## Usp37 Ubiquitin carboxyl-terminal hydrolase 37 in Mus musculus

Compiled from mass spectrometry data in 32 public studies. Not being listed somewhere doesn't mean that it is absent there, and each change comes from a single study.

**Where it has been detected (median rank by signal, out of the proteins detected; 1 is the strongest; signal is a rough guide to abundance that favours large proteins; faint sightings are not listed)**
  blood myeloid cells  #3000 of 6000 (1 study)
  activated CD4+ T cells  #2800 of 4800 (1 study)
  embryonic stem cells  #3600 of 7200 (7 studies, 3000 to 4000)
  late 1-cell embryo  #3200 of 5200 (2 studies, 3100 to 3200)
  cortical GFP-negative cells  #3100 of 4700 (1 study)
  CD8+ T cells  #3800 of 6800 (1 study)
  CGR8 cells  #3700 of 6000 (1 study)
  late 2-cell embryo  #3500 of 5200 (2 studies, 3400 to 3600)
  mini-oocytes  #3800 of 6000 (1 study)
  ML-1 cells  #4200 of 7100 (1 study)
  MH22a cells  #4100 of 6300 (1 study)
  spermatocytes  #4500 of 7000 (1 study)
  spermatogonia  #4800 of 7300 (1 study)
  Th2 cells  #5000 of 7200 (1 study)
  Hepa 1-6 cells  #5300 of 7800 (1 study)

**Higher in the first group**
  anti-CD40 + IL-4 (40 h) vs naive — B cells purified from lymph nodes of adult C57BL/6 mice — quantified only in CD40 + IL-4 (n=3)
  anti-IgM (40 h) vs naive — B cells purified from lymph nodes of adult C57BL/6 mice — quantified only in IgM (n=3)
  anti-IgM + anti-CD40 (40 h) vs naive — B cells purified from lymph nodes of adult C57BL/6 mice — quantified only in IgM + CD40 (n=3)
  anti-IgM + anti-CD40 + IL-4 (40 h) vs naive — B cells purified from lymph nodes of adult C57BL/6 mice — quantified only in IgM + CD40 + IL-4 (n=3)
  anti-IgM + IL-4 (40 h) vs naive — B cells purified from lymph nodes of adult C57BL/6 mice — quantified only in IgM + IL-4 (n=3)
  CD3/CD28 stimulation for 48 h vs not stimulated, Foxk1 knockout — CD8+ T cells from wild-type mice — 3.6x (n=4)
  round spermatids vs late diplotene spermatocytes — sorted male germ cells from mouse testis — 3.1x (n=3)

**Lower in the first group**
  Eif4a1 knockout vs wild type — splenic B cells from Cd23-cre mice activated for 24 h on CD40L-expressing feeder cells with IL-4 — quantified only in Control (n=3)
  Myc knockout vs control — splenic follicular B cells from mice, sorted and activated in culture with anti-IgM and IL-4 for 24 h — 1.6x (n=3)
  rapamycin vs no rapamycin, both with anti-IgM + anti-CD40 + IL-4 — primary B cells from mouse lymph nodes, activated in culture — quantified only in IgM+CD40+IL-4 (n=3)
  TLR9 ligand added vs none, in wild-type B cells stimulated with anti-IgM and anti-CD40 — splenic CD23+ B cells from mice, purified and stimulated in vitro — 1.3x (n=4)
  TLR9 ligand added vs none, in Rock1 knockout B cells stimulated with anti-IgM and anti-CD40 — splenic CD23+ B cells from mice, purified and stimulated in vitro — 1.6x (n=4)
  cycloheximide vs none, during 4.5 h anti-CD3 restimulation, wild type — in vitro activated cytotoxic T lymphocytes from mouse, maintained in IL-2 — 13x (n=4)
  cycloheximide (12 h) vs untreated (12 h) — cultured early preimplantation embryos of mice — quantified only in Control 12 h (n=2)
  200 nM halofuginone (5 h) vs untreated, in eIF2α S/S cells — mouse embryonic fibroblasts with wild-type eIF2α (S/S) — 1.4x (n=2)
  48 h of epiblast-like cell induction vs untreated — mouse embryonic stem cells (E14TG2a) differentiated towards epiblast-like cells — 1.9x (n=4)
  72 h of epiblast-like cell induction vs untreated — mouse embryonic stem cells (E14TG2a) differentiated towards epiblast-like cells — 3.1x (n=4)
  serum/LIF steady state vs 2iL ground state — mouse E14Tg2a embryonic stem cells — 2.2x (n=3)
  2iL to serum/LIF for 1 day vs 2iL — mouse E14Tg2a embryonic stem cells — 1.9x (n=3)
  2iL to serum/LIF for 3 days vs 2iL — mouse E14Tg2a embryonic stem cells — quantified only in 2iL ground state (n=3)
  2iL to serum/LIF for 7 days vs 2iL — mouse E14Tg2a embryonic stem cells — 2.4x (n=3)
  120 h vs 0 h — mouse embryonic stem cell-derived gastruloids — 1.5x (n=3)
  bafilomycin A1 vs mock — MutuDC dendritic cell line from mouse — 2.6x (n=3)
  zygotene vs leptotene spermatocytes — sorted male germ cells from mouse testis — 6.1x (n=3)

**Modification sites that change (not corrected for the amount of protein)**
  S165 phosphorylation (Q8C0R0): HBSS starvation (1 h) vs fed DMEM, in ULK1-re-expressing cells — ULK1/ULK2 double knockout mouse embryonic fibroblasts — 2.6x lower (n=5)
  S212 phosphorylation (Q8C0R0): HBSS starvation (1 h) vs fed DMEM, in ULK1-re-expressing cells — ULK1/ULK2 double knockout mouse embryonic fibroblasts — 3.6x lower (n=5)
  S650 phosphorylation (Q8C0R0): JAK2 V617F vs wild-type JAK2, both untreated — mouse Ba/F3 pro-B cells expressing JAK2 — 2.9x higher (n=4)
  S650 phosphorylation (Q8C0R0): ruxolitinib and EPO vs EPO alone, wild-type JAK2 — mouse Ba/F3 pro-B cells expressing JAK2 — 1.9x higher (n=4)
  S652 phosphorylation (Q8C0R0): JAK2 V617F vs wild-type JAK2, both untreated — mouse Ba/F3 pro-B cells expressing JAK2 — 2.6x higher (n=4)
  S652 phosphorylation (Q8C0R0): ruxolitinib and EPO vs EPO alone, wild-type JAK2 — mouse Ba/F3 pro-B cells expressing JAK2 — 1.5x higher (n=4)
  T193 phosphorylation (Q8C0R0): etoposide (0.5 µM, 4 h) vs untreated — mouse embryonic stem cells grown in SILAC medium — 1.5x lower (n=2)